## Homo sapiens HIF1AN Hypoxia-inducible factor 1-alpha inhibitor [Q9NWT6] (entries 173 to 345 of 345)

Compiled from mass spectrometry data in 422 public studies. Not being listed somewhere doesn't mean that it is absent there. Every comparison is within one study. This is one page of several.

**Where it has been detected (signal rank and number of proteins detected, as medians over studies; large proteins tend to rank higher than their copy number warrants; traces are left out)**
- A549-ACE2 cells (Homo sapiens with Severe acute respiratory syndrome coronavirus 2); #3800 of 6300 (1 study)
- Calu-3 cells (Homo sapiens with Severe acute respiratory syndrome coronavirus 2); #4100 of 7400 (3 studies, 3800 to 4700)
- pancreas; #3800 of 6200 (1 study)
- HT-1080 cells; #4400 of 8500 (2 studies, 3900 to 4900)
- OVCAR-8 cells; #3800 of 6300 (2 studies, 3700 to 3900)
- hESC-derived organoids; #4100 of 7200 (1 study)
- THP-1 cells; #3800 of 6200 (3 studies, 3500 to 4200)
- MEL202 R625G-DEG cells; #4300 of 7900 (1 study)
- LNCaP cells; #3900 of 6300 (1 study)
- lung; #4800 of 9800 (2 studies, 4400 to 5300)
- 1321N1 cells; #5100 of 11000 (1 study)
- A-498 cells; #4200 of 7400 (1 study)
- A549 cells (Homo sapiens with Influenza A virus); #4600 of 8800 (2 studies, 4500 to 4700)
- LPS141 cells; #4000 of 6600 (1 study)
- IGROV1 cells; #3500 of 5200 (1 study)
- germinal vesicle oocytes; #3800 of 6000 (1 study)
- K029A cells; #4000 of 6600 (1 study)
- giant cell tumor of bone cells; #4100 of 7000 (1 study)
- Hep3B2.1-7 cells; #4000 of 6600 (1 study)
- stem cell-derived cerebral organoids; #3700 of 5600 (1 study)
- HFFF-TERT fibroblasts (Homo sapiens with Vaccinia virus); #4100 of 6900 (2 studies, 3600 to 4600)
- melanoma; #4200 of 7400 (2 studies, 3500 to 5000)
- medulloblastoma tumor; #4500 of 8300 (1 study)
- SUM159PT cells; #3700 of 5500 (1 study)
- PC-3 cells; #4100 of 6900 (7 studies, 940 to 5800)
- differentiated neural progenitor cells; #3800 of 5900 (1 study)
- colon organoids; #4300 of 7500 (1 study)
- SK-MEL-28 cells; #5200 of 11000 (1 study)
- GAMG cells; #4200 of 7000 (2 studies, 3600 to 4700)
- osteoblasts; #4200 of 7100 (1 study)
- synovial fibroblasts; #3900 of 6000 (1 study)
- glioblastoma cells; #4700 of 8700 (2 studies, 4400 to 4900)
- H441 cells; #4400 of 7700 (2 studies, 4400 to 4500)
- A431 cells; #4500 of 7900 (1 study)
- patient-derived tumoroids; #4100 of 6600 (1 study)
- MM.1S cells; #4200 of 6900 (4 studies, 3600 to 4500)
- iPSC-derived myoblasts; #3800 of 5700 (1 study)
- Calu-3 cells; #4400 of 7400 (2 studies, 4200 to 4600)
- QBI-293 cells; #4300 of 7000 (1 study)
- RC-K8 cells; #4500 of 7800 (1 study)
- lung tumor; #4200 of 6600 (2 studies, 4100 to 4200)
- liver endothelial cells; #4700 of 8400 (1 study)
- MD55A3 cells; #4500 of 7700 (1 study)
- NCI-H1568 cells; #4300 of 7200 (1 study)
- KYSE-270 cells; #4700 of 8300 (1 study)
- U-87 MG cells; #4600 of 7900 (2 studies, 4300 to 4800)
- MDA-MB-468 cells; #4800 of 8800 (2 studies, 4400 to 5200)
- NCI-H292 cells; #4000 of 6000 (1 study)
- urothelial cells; #4500 of 7500 (1 study)
- OPM-2 cells; #4700 of 8100 (1 study)
- RCC4 cells; #4100 of 6300 (1 study)
- pericytes (Homo sapiens with Severe acute respiratory syndrome coronavirus 2); #4200 of 6500 (1 study)
- pericytes; #4200 of 6500 (1 study)
- medulloblastoma; #4600 of 7700 (2 studies, 4400 to 4700)
- iPSC-derived midbrain progenitor cells; #4300 of 6700 (1 study)
- microglia; #4500 of 7200 (1 study)
- skin organoid epidermis; #4400 of 7100 (1 study)
- pericytes (Homo sapiens with Human immunodeficiency virus 1 with Severe acute respiratory syndrome coronavirus 2); #4200 of 6500 (1 study)
- NCI-H1975 cells; #4700 of 7900 (1 study)
- foreskin fibroblasts; #5000 of 9000 (1 study)
- urothelial cells (Homo sapiens with BK polyomavirus); #4600 of 7500 (1 study)
- EGI-1 cells; #4000 of 5800 (1 study)
- white matter; #4400 of 6900 (1 study)
- 293T cells (Homo sapiens with Severe acute respiratory syndrome coronavirus 2); #4600 of 7600 (1 study)
- telencephalic organoids; #4100 of 5900 (1 study)
- mesangial cells; #4400 of 6800 (1 study)
- 293T cells; #4600 of 7600 (1 study)
- TIG-3 cells; #4400 of 6700 (1 study)
- blood outgrowth endothelial cells; #4900 of 8300 (1 study)
- TEX cells; #4400 of 6800 (1 study)
- GP2d cells; #4200 of 6200 (1 study)
- head and neck squamous cell carcinoma tumor; #5200 of 9200 (1 study)
- synovial membrane; #4500 of 7000 (1 study)
- osteosarcoma cells; #4600 of 7100 (1 study)
- liver metastasis; #4600 of 7000 (1 study)
- MEG-01 cells; #4700 of 7400 (1 study)
- MAST109 cells; #5100 of 8700 (1 study)
- iPSC-derived macrophages; #5200 of 9100 (1 study)
- NCI-H2030 cells; #4900 of 7900 (1 study)
- N/TERT-1 keratinocytes; #4500 of 6900 (1 study)
- cultured cancer cells; #5000 of 8300 (1 study)
- endothelial colony forming cells; #5000 of 8300 (1 study)
- HAP1 cells; #4700 of 7200 (6 studies, 4200 to 6000)
- glioma stem cells; #5100 of 8500 (2 studies, 4500 to 5600)
- cervical squamous cell carcinoma cells; #4400 of 6300 (1 study)
- Mast97 cells; #5200 of 8700 (1 study)
- A549-hACE2 cells (Homo sapiens with Severe acute respiratory syndrome coronavirus 2); #4600 of 6700 (1 study)
- A549-hACE2 cells; #4600 of 6700 (1 study)
- cardiac endothelial cells; #5100 of 8400 (1 study)
- ovarian tumor; #5100 of 8100 (2 studies, 4500 to 5600)
- pancreatic islets; #4700 of 6900 (1 study)
- SK-MEL-147 cells; #5000 of 8000 (1 study)
- ARPE-19 cells; #5200 of 8300 (1 study)
- 1BR3-hTERT cells; #4900 of 7400 (1 study)
- kidney endothelial cells; #5300 of 8500 (1 study)
- BLM cells; #5000 of 7700 (1 study)
- Ewing sarcoma cells; #4900 of 7300 (1 study)
- CD34+ hematopoietic stem/progenitor cells; #4800 of 7000 (1 study)
- brain endothelial cells; #5300 of 8500 (1 study)
- aortic endothelial cells; #5300 of 8600 (1 study)
- LM2 cells; #5000 of 7400 (1 study)
- lung endothelial cells; #5400 of 8500 (1 study)
- Flp-In 293 cells; #5100 of 7700 (1 study)
- Huh7 cells (Homo sapiens with Severe acute respiratory syndrome coronavirus 2); #5100 of 7600 (1 study)
- SU.86.86 cells; #5300 of 7900 (1 study)
- mesenchymal stem cells; #5100 of 7500 (1 study)
- hippocampal graft (Homo sapiens with Mus musculus); #5200 of 7600 (1 study)
- mammary xenograft tumor (Homo sapiens with Mus musculus); #5400 of 8100 (1 study)
- HEK293 Flp-In cells; #5600 of 8400 (1 study)
- LP-1 cells; #5500 of 8100 (1 study)
- Merkel cell carcinoma xenograft tumor (Homo sapiens with Mus musculus); #7300 of 11000 (1 study)

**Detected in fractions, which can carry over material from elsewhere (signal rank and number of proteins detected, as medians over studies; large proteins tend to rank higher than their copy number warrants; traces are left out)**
- A549 cells, late endosomes (Homo sapiens with Influenza A virus); #1500 of 7200 (1 study)
- A549 cells, early endosomes (Homo sapiens with Influenza A virus); #1600 of 7400 (1 study)

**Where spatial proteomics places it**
- cytosol; U2OS cells, NCI-H2009 cells, Flp-In 293 cells, HEK293 cells, CFBE41o- cells, A549 cells

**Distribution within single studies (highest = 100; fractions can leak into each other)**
- T47D cells 100, HCC1419 cells 84, MDA-MB-157 cells 74, HCC38 cells 74, down to SUM149PT cells 52
- SUM185PE cells 100, MDA-MB-453 cells 69, MDA-MB-231 cells 57, BT-549 cells 50, down to HCC1937 cells 33
- TT cells 100, COR-L24 cells 51, KYSE-270 cells 32, SU.86.86 cells 19
- PANC-1 cells 100, Panc 10.05 cells 39, HPAC cells 38, MIA PaCa-2 cells 35, down to SW1990 cells 4
- fractions of neural stem cells: cytosol 100, whole 84, nucleus 32

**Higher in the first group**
- SARS-CoV infection vs mock, both vehicle-treated, in primary normal human bronchial epithelial cells (NHBE) grown in culture: 3× (n=6)
- SARS-CoV-2 infection (24 h) vs mock, in human Calu-3 cells: 1.5× (n=3)
- INCB054329 vs vehicle in DSP-corrected organoids, in human pluripotent stem cell-derived cardiac organoids (DM-matured) with corrected DSP gene: 1.5× (n=4)
- p53 and p62 double knockdown vs control shRNA, in cultured human cancer cells carrying mutant p53 R273H: 1.6× (n=2)
- 5 µM FRB56 vs untreated, in patient-derived GNS166 glioma stem cells cultured as adherent neural stem cell cultures: 1.5× (n=4)
- CSC-enriched spheroids in serum-free 3D culture vs adherent parental cells in serum-containing medium, in human HCT116 colorectal cancer cells: 2.4× (n=3)
- chronic heat stress 39 °C for 4 days vs 37 °C, Hsp90α knockout, in human HEK293T cells: 1.6× (n=3)
- MG132 vs DMSO in complete medium, in human HEK293T cells: 1.9× (n=4)
- MLN4924 vs DMSO in complete medium, in human HEK293T cells: 1.7× (n=4)
- MG132 vs DMSO in cysteine-free medium, in human HEK293T cells: 1.6× (n=4)
- SARS-CoV infection (48 h) vs mock, in human Huh7 hepatoma cells: 1.5× (n=3)
- Inflachromene (5 days) vs untreated, in proliferative early-passage human IMR90 lung fibroblasts: 1.5× (n=3)
- serum starvation (0.01% FBS, 1 day) vs complete medium, in proliferative early-passage human IMR90 lung fibroblasts: 1.5× (n=3)
- chronic BRAF-inhibitor resistant vs parental, both DMSO-treated, in human K029A melanoma cells: 1.9× (n=3)
- hepatocellular carcinoma tumor vs adjacent non-tumor tissue, in liver tissue from patients with hepatocellular carcinoma: 2× (n=124)
- day 15 of differentiation vs day 0, wild type, in human LUHMES cells differentiated towards neurons in culture: 2.3× (n=3)
- formalin-fixed paraffin-embedded vs fresh frozen preservation, in WHO grade I meningioma tumour tissue from patients: 1.8× (n=8)
- palbociclib alone (enlarged) vs palbociclib plus Torin1 for 6 days, in human RPE1 cells arrested in G1 with palbociclib: 1.3× (n=3)
- retinoic acid (7 days) vs vehicle, in human SH-SY5Y neuroblastoma cells: quantified only in RA 7 d (n=3)
- differentiated vs undifferentiated, wild type, in human SH-SY5Y neuroblastoma cells: 1.8× (n=3)

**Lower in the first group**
- ITM2B knockdown vs control, in migrasomes purified from human 786-O renal carcinoma cells: 1.7× (n=3)
- CR-1-31-B (10 nM, 36 h) vs DMSO, in BRAF-inhibitor-resistant human A375R melanoma cells selected with PLX4032: 1.5× (n=4)
- influenza A virus infection (18 h) vs mock, in human A549 cells: 1.6× (n=3)
- DZNep vs vehicle, SARS-CoV infected, in human A549-ACE2 cells: 2× (n=4)
- 3D culture vs 2D adherent culture, control shGFP cells, in human A673 Ewing sarcoma cells: 1.4× (n=3)
- EBV infection (7 days) vs uninfected, in primary B cells isolated from human peripheral blood and cultured: 1.4× (n=3)
- DZNep vs vehicle, SARS-CoV infected, in primary normal human bronchial epithelial cells (NHBE) grown in culture: 5.6× (n=6)
- SARS-CoV-2 infection vs mock, both vehicle-treated, in primary normal human bronchial epithelial cells (NHBE) grown in culture: 2.5× (n=6)
- cortical organoids (BrainPhys medium) vs undifferentiated iPSCs, in 10-week cortical organoids differentiated from human induced pluripotent stem cells vs human induced pluripotent stem cells (UCLiOO017-A-1 line): 2.1× (n=3)
- STM METTL3 inhibitor vs DMSO, in cultured human cells: 1.3× (n=4)
- CB039 (24 h) vs DMSO, in human HCT-116 colon cancer cells: 2.6× (n=4)
- CB093 (24 h) vs DMSO, in human HCT-116 colon cancer cells: 1.5× (n=4)
- indisulam (24 h) vs DMSO, in human HCT116 cells: 2.6× (n=6)
- FLAG-UPF3A overexpression vs wild type, in human HEK293 cells: quantified only in wild type (n=4)
- cPDS vs untreated, in human HEK293T cells: 1.6× (n=5)
- FBXO31 D334N vs wild-type FBXO31, both induced with Shield-1 for 12 h, in FBXO31-knockout human HEK293T cells carrying Shield-1-inducible DD-FLAG-FBXO31: 1.9× (n=3)
- narciclasine (24 h) vs DMSO, in human HMC3 microglial cells: 3.1× (n=3)
- day 4 of differentiation vs day 0 iPSCs, in human Ff-I01 iPSCs differentiated into hepatocyte-like cells in 2D culture: 1.4× (n=2)
- day 7 of differentiation vs day 0 iPSCs, in human Ff-I01 iPSCs differentiated into hepatocyte-like cells in 2D culture: 1.9× (n=3)
- day 11 of differentiation vs day 0 iPSCs, in human Ff-I01 iPSCs differentiated into hepatocyte-like cells in 2D culture: 1.7× (n=3)
- day 13 of differentiation vs day 0 iPSCs, in human Ff-I01 iPSCs differentiated into hepatocyte-like cells in 2D culture: 1.6× (n=3); this study has 2 more such comparisons
- basal-out suspension culture vs Matrigel culture, both in differentiation medium for 6 days, in human jejunal enteroids derived from adult stem cells: 3.8× (n=4)
- apical-out suspension culture vs Matrigel culture, both in differentiation medium for 6 days, in human jejunal enteroids derived from adult stem cells: 2.8× (n=4)
- LNCaP prostate cancer cells vs benign RWPE-1 cells, both in MEM, in human LNCaP prostate cancer cells vs human RWPE-1 benign prostate epithelial cells: 1.7× (n=3)
- TGF-β1 vs untreated, in conditioned medium of human LX-2 hepatic stellate cell line: 1.6× (n=4)
- JNJ-64619178 plus indisulam (96 h) vs DMSO, in human PSN1 pancreatic cancer cells: 1.5× (n=8)

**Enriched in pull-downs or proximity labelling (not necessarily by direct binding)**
- FIH-V5 pull-down vs EGFP control, native lysis, in anti-V5 pull-downs from native lysates of human HEK293 cells transfected with EGFP or FIH-V5: 1700× (n=4)

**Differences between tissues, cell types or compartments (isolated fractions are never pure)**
- nucleus vs cytosol, resting cells, in Homo sapiens CD4+ T cells: 5.4× lower (n=3)
- membrane/organelle fraction vs cytosol, resting cells, in Homo sapiens CD4+ T cells: 3.4× lower (n=3)
- FOXJ1-positive vs FOXJ1-negative epithelium, in laser-microdissected epithelial cells from human fallopian tube lesions and high-grade serous carcinoma: 1.7× higher (n=25)
- nuclear fraction vs cytoplasmic fraction, in Homo sapiens HEK293F cells: 2.5× lower (n=4)
- KURAMOCHI vs NIHOVCAR3 cells, in Homo sapiens: 3.2× lower (n=6)
- nucleus vs whole cell input, in human neural stem cells: 2.5× lower (n=4)
- nucleus vs cytosol, in human neural stem cells: 3.1× lower (n=4)